== Homo sapiens Mitochondrial genome maintenance exonuclease 1 (MGME1) [Q9BQP7] (entries 1 to 255 of 510) ==

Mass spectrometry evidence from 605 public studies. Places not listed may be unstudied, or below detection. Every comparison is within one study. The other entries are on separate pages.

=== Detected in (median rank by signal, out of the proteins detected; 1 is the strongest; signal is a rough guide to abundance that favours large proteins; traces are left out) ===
K029A cells | no. 820 of 6600 (1 study)
mammary xenograft tumor (Homo sapiens with Mus musculus) | no. 940 of 8100 (1 study)
N/TERT-1 keratinocytes | no. 980 of 6900 (1 study)
1321N1 cells | no. 1200 of 11000 (1 study)
MAST109 cells | no. 1400 of 8700 (1 study)
KCNR cells | no. 1400 of 8700 (1 study)
SW1463 cells | no. 1400 of 8600 (1 study)
KYSE-270 cells | no. 1400 of 8300 (1 study)
Mast97 cells | no. 1400 of 8700 (1 study)
Flp-In T-REx 293 cells | no. 1400 of 8300 (1 study)
germinal vesicle oocytes | no. 1300 of 6000 (1 study)
SU.86.86 cells | no. 1500 of 7900 (1 study)
MCF7 and T47D cells | no. 1500 of 7400 (1 study)
Huh7 cells (Homo sapiens with MERS coronavirus) | no. 1500 of 6900 (1 study)
stem cell-derived cerebral organoids | no. 1400 of 5600 (1 study)
embryonic stem cells | no. 1600 of 7100 (6 studies, 1100 to 2400)
451Lu cells | no. 1200 of 4000 (1 study)
HMC3 cells | no. 1800 of 8100 (2 studies, 1700 to 1800)
Huh7 cells (Homo sapiens with Severe acute respiratory syndrome coronavirus 2) | no. 1500 of 5900 (2 studies, 700 to 2400)
LS1034 cells | no. 1800 of 7900 (1 study)
pancreatic cancer cells | no. 1600 of 6300 (3 studies, 1300 to 2400)
SCC61 cells | no. 1200 of 3300 (1 study)
HPAF-II cells | no. 1500 of 4900 (1 study)
PSN1 cells | no. 2000 of 8900 (1 study)
2-cell embryo | no. 1700 of 6100 (1 study)
HEK293A cells | no. 1400 of 4400 (1 study)
VL-17A cells | no. 1700 of 6100 (1 study)
HepG2 cells | no. 1700 of 5800 (21 studies, middle half 1300 to 2200)
SK-MEL-28 cells | no. 1800 of 7000 (2 studies, 1600 to 2000)
Huh7 cells (Homo sapiens with SARS coronavirus) | no. 1800 of 6500 (1 study)
BT-549 cells | no. 1900 of 7000 (3 studies, 1500 to 2300)
T2 cells | no. 1600 of 4700 (1 study)
mammary epithelial and breast cancer cell lines | no. 1500 of 4300 (1 study)
A-498 cells | no. 2000 of 7400 (1 study)
LNCaP AI cells | no. 1900 of 6700 (1 study)
T24 cells | no. 2100 of 7700 (2 studies, 1500 to 2600)
JHOC-5 cells | no. 2000 of 6900 (2 studies, 1500 to 2500)
cultured breast cell line | no. 2000 of 6900 (1 study)
NCI-H660 cells | no. 2400 of 9500 (1 study)
MDA-MB-231-LM2 cells | no. 1900 of 5600 (1 study)
Merkel cell carcinoma xenograft tumor (Homo sapiens with Mus musculus) | no. 2600 of 11000 (1 study)
blastocyst | no. 1900 of 5800 (1 study)
NALM-6 cells | no. 2300 of 8100 (1 study)
Huh7 cells | no. 2200 of 7400 (9 studies, middle half 2000 to 2400)
MEL202 R625G-DEG cells | no. 2300 of 7900 (1 study)
pluripotent stem cells | no. 1900 of 5600 (1 study)
induced pluripotent stem cells | no. 2200 of 7500 (16 studies, middle half 1700 to 2700)
CuFi-5 cells | no. 1600 of 3700 (1 study)
podocytes | no. 1400 of 2900 (1 study)
OV231 cells | no. 2200 of 7200 (1 study)
bladder cancer cell lines | no. 1800 of 4900 (1 study)
AGS cells | no. 1900 of 5300 (3 studies, 1600 to 3700)
T-ALL cells | no. 2300 of 7500 (1 study)
OVCAR-3 cells | no. 2500 of 8700 (2 studies, 2300 to 2600)
HaCaT cells (Homo sapiens with Human alphaherpesvirus 1) | no. 2000 of 5800 (1 study)
skin tumor | no. 2200 of 6500 (1 study)
BE(2)-C cells | no. 2000 of 5400 (2 studies, 1900 to 2100)
prostate cancer cells | no. 2300 of 7100 (3 studies, 1400 to 3300)
AsPC-1 cells | no. 2000 of 5300 (2 studies, 1800 to 2100)
A375R cells | no. 2000 of 5600 (1 study)
H460 cells | no. 2200 of 6500 (1 study)
RH36 cells | no. 1800 of 4300 (1 study)
A431 cells | no. 2400 of 7900 (3 studies, 2400 to 4100)
glioblastoma primary cells | no. 1600 of 3200 (1 study)
HCT116 cells | no. 2100 of 5900 (26 studies, middle half 1900 to 2300)
ERα-CALUX cells | no. 1900 of 4700 (1 study)
JSQ-3 cells | no. 1600 of 3300 (1 study)
HEK293T cells | no. 2100 of 5700 (36 studies, middle half 1700 to 2600)
GSC456 glioblastoma stem cells | no. 2400 of 7000 (1 study)
diffuse intrinsic pontine glioma cells | no. 1800 of 3800 (1 study)
293T cells | no. 2100 of 5400 (2 studies, 1400 to 2800)
HepAD38 cells | no. 1900 of 4400 (1 study)
LS180 cells | no. 3000 of 11000 (1 study)
imBMEP-A cells | no. 1700 of 3500 (1 study)
RD cells | no. 2500 of 7700 (2 studies, 1500 to 3600)
lymphoma cell lines | no. 2800 of 9100 (1 study)
Huh7 cells (Homo sapiens with Poliovirus) | no. 1200 of 1800 (1 study)
SNU-423 cells | no. 2400 of 6600 (1 study)
A2780 cells | no. 2500 of 7300 (3 studies, 2100 to 3900)
OECM-1 cells | no. 2400 of 6700 (1 study)
glioblastoma cells | no. 2500 of 7200 (3 studies, 2500 to 5500)
SU-DIPGXIII cells | no. 1500 of 2600 (1 study)
Huh7 cells (Homo sapiens with Dengue virus) | no. 1300 of 1800 (1 study)
T47D cells | no. 2200 of 5600 (5 studies, 2000 to 3700)
Ramos cells | no. 2400 of 6600 (3 studies, 2100 to 2800)
HBLAK cells | no. 1500 of 2400 (1 study)
giant cell tumor of bone cells | no. 2500 of 7000 (1 study)
JJN-3 cells | no. 2800 of 8400 (1 study)
colorectal cancer organoids | no. 2400 of 6300 (2 studies, 2000 to 2800)
WM239A cells | no. 2600 of 7200 (1 study)
KM12C cells | no. 2500 of 6800 (1 study)
Flp-In 293 cells | no. 2700 of 7700 (1 study)
IMR-32 cells | no. 1700 of 3200 (1 study)
anterior lens capsule | no. 2300 of 5500 (1 study)
RKO cells | no. 2500 of 6500 (6 studies, 980 to 3900)
gastric cancer cell lines | no. 2700 of 7500 (1 study)
ChiPS4 cells | no. 1900 of 3900 (1 study)
Capan-2 cells | no. 2200 of 4900 (1 study)
Panc 10.05 cells | no. 2300 of 5500 (1 study)
SK-N-BE(2)-C cells | no. 2100 of 4700 (1 study)
iPS cells | no. 2600 of 7100 (2 studies, 2400 to 2800)
MFM223 and MDA-MB-231 cells | no. 2600 of 6900 (1 study)
TT cells | no. 2800 of 8100 (1 study)
VM-Cub-1 cells | no. 1500 of 2400 (1 study)
LM2 cells | no. 2700 of 7400 (1 study)
A549-ACE2 cells (Homo sapiens with Severe acute respiratory syndrome coronavirus 2) | no. 2400 of 5700 (3 studies, 2300 to 3600)
HUVEC-CS cells | no. 2400 of 5900 (1 study)
H441 cells | no. 2800 of 7700 (2 studies, 1800 to 3800)
OCI-Ly1 cells | no. 2800 of 7900 (1 study)
2102Ep cells | no. 1800 of 3200 (1 study)
CD4+ T cells | no. 2800 of 7700 (2 studies, 2300 to 3200)
U2OS cells | no. 2600 of 6700 (12 studies, middle half 1800 to 2900)
iPSC-derived cardiomyocyte differentiation culture | no. 2100 of 4400 (1 study)
A549 cells (Homo sapiens with Simian adenovirus Y25 with Severe acute respiratory syndrome coronavirus 2) | no. 2600 of 6400 (1 study)
SEM cells | no. 2900 of 8100 (1 study)
EA.hy926 cells | no. 2900 of 7900 (2 studies, 1800 to 3900)
HEK293 cells | no. 2700 of 6900 (34 studies, middle half 2400 to 3300)
KM12L4a cells | no. 2400 of 5600 (1 study)
colon cancer cells | no. 2500 of 6100 (1 study)
HL-60 cells | no. 2500 of 5800 (2 studies, 2000 to 2900)
HAP1 cells | no. 2700 of 7100 (10 studies, middle half 2400 to 3300)
SK-N-BE(2) cells | no. 2600 of 6600 (2 studies, 2100 to 3100)
neural progenitor cells | no. 2800 of 7500 (2 studies, 2700 to 3000)
Ewing sarcoma xenograft tumors (Homo sapiens with Mus musculus) | no. 2400 of 5600 (1 study)
iPSC-derived neurons | no. 2700 of 6800 (4 studies, 2400 to 4300)
293T cells (Homo sapiens with Severe acute respiratory syndrome coronavirus 2) | no. 2800 of 7600 (1 study)
HEK293T cells (Homo sapiens with Severe acute respiratory syndrome coronavirus 2) | no. 2400 of 5200 (1 study)
92-1 cells | no. 1800 of 2900 (1 study)
A549-ACE2 cells | no. 2500 of 5700 (3 studies, 2100 to 3500)
osteosarcoma cells | no. 2800 of 7100 (1 study)
SW620 cells | no. 2700 of 6800 (3 studies, 2200 to 3200)
UM-UC-3 cells | no. 1800 of 3100 (1 study)
LX-2 cells | no. 2800 of 7300 (2 studies, 2500 to 3100)
mobilized peripheral blood CD34+ cells | no. 3000 of 8300 (1 study)
HT-1080 cells | no. 3000 of 8200 (3 studies, 2600 to 3500)
tumor pericytes | no. 2500 of 5600 (1 study)
KM12SM cells | no. 2700 of 6700 (1 study)
SW480 cells | no. 2800 of 6900 (7 studies, 2200 to 3600)
HSMM-C3 cells | no. 2100 of 4100 (1 study)
GAMG cells | no. 2800 of 7000 (2 studies, 2500 to 3000)
MCF-7 cells | no. 2700 of 6600 (17 studies, middle half 2100 to 3300)
LNCaP cells | no. 2700 of 6400 (4 studies, 2600 to 3300)
Caco-2 cells (Homo sapiens with Severe acute respiratory syndrome coronavirus 2) | no. 2400 of 4900 (3 studies, 1900 to 4000)
fibroblasts (Homo sapiens with Human betaherpesvirus 5) | no. 2800 of 6900 (1 study)
T-REx-293 cells | no. 3200 of 8900 (1 study)
HPAC cells | no. 2700 of 6100 (1 study)
Ishikawa cells | no. 2800 of 6800 (1 study)
Hep3B2.1-7 cells | no. 2800 of 6600 (1 study)
BT-20 cells | no. 3100 of 8100 (1 study)
neural stem cells | no. 3100 of 8400 (2 studies, 2700 to 3500)
proximal tubular epithelial cells | no. 2700 of 6400 (1 study)
OE33 cells | no. 2300 of 4600 (2 studies)
prostate tumor orthograft (Homo sapiens with Mus musculus) | no. 1900 of 3000 (1 study)
OMM2.3 cells | no. 2000 of 3300 (1 study)
SH-SY5Y cells | no. 3000 of 7500 (13 studies, middle half 2400 to 3500)
SK-N-BE(2) cells (Homo sapiens with Human alphaherpesvirus 3) | no. 2600 of 5600 (1 study)
H9 embryonic stem cells | no. 2300 of 4600 (1 study)
MDA-MB-231 cells | no. 2600 of 5700 (19 studies, middle half 2300 to 3100)
UPMD2 cells | no. 1900 of 3200 (1 study)
SF188 cells | no. 1800 of 2800 (1 study)
glioma stem cells | no. 2900 of 7000 (3 studies, 2400 to 3600)
PEO1 cells | no. 2800 of 6300 (1 study)
D283 Med cells | no. 3400 of 9600 (1 study)
cancer cell lines | no. 3000 of 7300 (1 study)
patient-derived tumoroids | no. 2900 of 6600 (1 study)
C-28/I2 cells | no. 2200 of 3800 (1 study)
SUM159PT cells | no. 2600 of 5600 (4 studies, 1900 to 3500)
N/TERT keratinocytes | no. 2400 of 4700 (1 study)
HGEK-16 gingival keratinocytes (Homo sapiens with Aggregatibacter aphrophilus with Aggregatibacter actinomycetemcomitans) | no. 2000 of 3300 (1 study)
OV81.2 cells | no. 3000 of 7200 (1 study)
HCT-15 cells | no. 2700 of 5900 (2 studies, 2600 to 2900)
A549 cells (Homo sapiens with Influenza A virus) | no. 3000 of 7100 (4 studies, 2600 to 3200)
dermal microvascular endothelial cells | no. 2900 of 6700 (2 studies, 2100 to 3800)
HaCaT cells | no. 2700 of 5800 (5 studies, 1100 to 3200)
ovarian clear cell carcinoma cells | no. 2800 of 6100 (1 study)
SQ20B cells | no. 2100 of 3200 (1 study)
fibroblasts | no. 3100 of 7300 (3 studies, 2700 to 4300)
prostate cancer organoids | no. 3100 of 7100 (1 study)
keratinocytes | no. 2400 of 4300 (3 studies, 2100 to 3100)
BeWo b30 cells | no. 2300 of 4000 (1 study)
leukemic stem/progenitor cells | no. 3200 of 7800 (1 study)
Hs 578T cells | no. 2800 of 5600 (2 studies, 2100 to 3400)
SaOS-2 cells | no. 3100 of 7000 (1 study)
A375 cells | no. 2900 of 6000 (10 studies, middle half 2600 to 3300)
HGEK-16 gingival keratinocytes | no. 2100 of 3100 (1 study)
MCF7-TR cells | no. 2100 of 3100 (1 study)
MIA PaCa-2 cells | no. 2900 of 6100 (7 studies, 2600 to 3500)
liver | no. 2900 of 6300 (2 studies, 1200 to 4700)
A549 cells | no. 3000 of 6500 (22 studies, middle half 2600 to 3200)
RC-K8 cells | no. 3300 of 7800 (1 study)
COR-L24 cells | no. 3400 of 8500 (1 study)
JeKo-1 cells | no. 2800 of 5500 (1 study)
AML cells | no. 2900 of 5800 (2 studies, 2600 to 3100)
22Rv1 cells | no. 2700 of 5200 (7 studies, 1500 to 3400)
SK-BR-3 cells | no. 2800 of 5700 (2 studies, 2100 to 3500)
iPSC-derived cardiac cells | no. 3100 of 6800 (1 study)
A549-hACE2 cells | no. 3100 of 6700 (1 study)
MOLT-4 cells | no. 2800 of 5600 (2 studies, 2500 to 3100)
A549-hACE2 cells (Homo sapiens with Severe acute respiratory syndrome coronavirus 2) | no. 3100 of 6700 (1 study)
SK-MEL-2 cells | no. 3100 of 6600 (1 study)
VCaP cells | no. 3000 of 6300 (2 studies, 2900 to 3100)
RCC4 cells | no. 3000 of 6300 (1 study)
NB1 cells | no. 3500 of 8300 (2 studies, 2900 to 4000)
K562 cells | no. 3200 of 7000 (14 studies, middle half 2600 to 3900)
low-grade serous ovarian cancer cells | no. 2200 of 3400 (1 study)
BT-474 cells | no. 2900 of 5800 (4 studies, 2000 to 4100)
pericytes | no. 3100 of 6500 (1 study)
PANC-1 cells | no. 3300 of 7200 (4 studies, 3200 to 3300)
KM12 cells | no. 2800 of 5500 (2 studies, 2800 to 2900)
UPMM3 cells | no. 2200 of 3200 (1 study)
HCC1937 cells | no. 2500 of 4100 (1 study)
A549 cells (Homo sapiens with Human adenovirus C serotype 5) | no. 2900 of 5600 (1 study)
HT-29 cells | no. 3700 of 9100 (3 studies, 2600 to 4400)
pericytes (Homo sapiens with Severe acute respiratory syndrome coronavirus 2) | no. 3200 of 6500 (1 study)
SK-MEL-147 cells | no. 3500 of 8000 (1 study)
iPSC-derived neuronal cells | no. 3500 of 7600 (1 study)
OVCAR-8 cells | no. 3200 of 6600 (1 study)
bone marrow plasma cells | no. 2500 of 3900 (1 study)
induced hepatocytes | no. 3100 of 5900 (1 study)
DLD-1 cells | no. 3500 of 7800 (4 studies, 2500 to 4700)
AC16 cells | no. 3200 of 6500 (2 studies, 2800 to 3600)
A431/CCKBR cells | no. 2400 of 3500 (1 study)
pericytes (Homo sapiens with Human immunodeficiency virus 1 with Severe acute respiratory syndrome coronavirus 2) | no. 3200 of 6500 (1 study)
SW1990 cells | no. 3400 of 7000 (1 study)
MD55A3 cells | no. 3600 of 7700 (1 study)
A673 cells | no. 3100 of 5900 (2 studies, 2900 to 3400)
MDA-MB-468 cells | no. 3400 of 6700 (3 studies, 2400 to 3600)
iPSC-derived astrocytes (Homo sapiens with JC polyomavirus) | no. 3600 of 7600 (1 study)
Ewing sarcoma cells | no. 3500 of 7300 (1 study)
ES-2 cells | no. 2800 of 4800 (1 study)
HBEC3-KT cells | no. 2800 of 4600 (1 study)
HPNE cells | no. 2900 of 4900 (1 study)
MOLM-13 cells | no. 3600 of 7600 (2 studies)
Caco-2 cells | no. 3100 of 5700 (4 studies, 2400 to 4100)
PC-3 cells | no. 3400 of 6900 (7 studies, 2700 to 4200)
SW480 and SW620 cells | no. 2500 of 3700 (1 study)
DAOY cells | no. 3500 of 7000 (1 study)
NT2-D1 cells | no. 2900 of 4800 (1 study)
QBI-293 cells | no. 3500 of 7000 (1 study)
U-87 MG cells | no. 3700 of 7900 (2 studies, 3500 to 3900)
OCI-AML3 cells | no. 2800 of 4500 (2 studies, 1900 to 3700)
cardiac organoids | no. 3400 of 6600 (1 study)
iPSC-derived astrocytes | no. 3300 of 6100 (2 studies, 1900 to 4700)
limbal epithelial stem cells | no. 2700 of 4100 (1 study)
neuroblastoma cells | no. 2600 of 3800 (1 study)
MCF10A cells | no. 3700 of 7200 (5 studies, 2000 to 3900)
IGROV1 cells | no. 3100 of 5200 (1 study)
kidney tubular epithelial cells | no. 4200 of 9200 (1 study)
TEX cells | no. 3600 of 6800 (1 study)
A549 cells (Homo sapiens with Influenza B virus) | no. 3200 of 5300 (1 study)
colon organoids | no. 3800 of 7500 (1 study)
mesenchymal stem cells | no. 3700 of 7200 (2 studies, 3300 to 4100)
KURAMOCHI cells | no. 3100 of 5100 (1 study)
placenta barrier model | no. 3700 of 7200 (1 study)
cervical squamous cell carcinoma cells | no. 3500 of 6300 (1 study)